Title: Arabidopsis thaliana CPN10-1 (10 kDa chaperonin 1, chloroplastic) [Q9M1C2]

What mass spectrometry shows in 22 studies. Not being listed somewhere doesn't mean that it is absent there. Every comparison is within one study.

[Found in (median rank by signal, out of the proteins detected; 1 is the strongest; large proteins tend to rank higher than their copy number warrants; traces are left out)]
whole plant	#1500 of 7700 (2 studies, 1100 to 1800)
rosette	#1200 of 3800 (3 studies, 1000 to 1400)
cultured cells	#1100 of 3500 (3 studies, 540 to 4400)
cell suspension culture	#1300 of 4800 (1 study)
seedling	#1500 of 5200 (8 studies, middle half 1200 to 1700)
seed	#990 of 1400 (1 study)
root	#3100 of 6200 (2 studies, 2600 to 3600)
shoot	#2900 of 5200 (2 studies, 2600 to 3200)

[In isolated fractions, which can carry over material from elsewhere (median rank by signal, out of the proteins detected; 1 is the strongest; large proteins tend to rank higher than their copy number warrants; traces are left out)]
cell suspension culture, soluble fraction	#400 of 6000 (1 study)

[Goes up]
cold (5 °C, 7 days) at low light vs 20 °C at standard light, both with dexamethasone, in leaves of hydroponically grown Arabidopsis thaliana Col-0 wild-type plants: 5.9×
cold (5 °C, 7 days) in the dark vs 20 °C at standard light, both with dexamethasone, in leaves of hydroponically grown Arabidopsis thaliana Col-0 wild-type plants: 2.4×
72 h vs 48 h after imbibition, in seeds of Arabidopsis thaliana Col-0: 5.1× (n=3)
light-grown vs dark-grown, in Arabidopsis thaliana cell suspension cultures: 1.6× (n=4)

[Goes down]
iron deficiency vs control, in rosette leaves of hydroponically grown Arabidopsis thaliana Col-0 plants: 1.5× (n=4)
carbon starvation vs control with carbon, in Arabidopsis thaliana Col-0 plants: 1.8× (n=4)
nitrogen starvation vs control with nitrogen, in Arabidopsis thaliana Col-0 plants: 2.2× (n=4)
carbon starvation vs control with carbon, in atg5 knockout, in Arabidopsis thaliana plants: 4× (n=4)
nitrogen starvation vs control with nitrogen, in atg5 knockout, in Arabidopsis thaliana plants: 3.5× (n=4); this study has 4 more such comparisons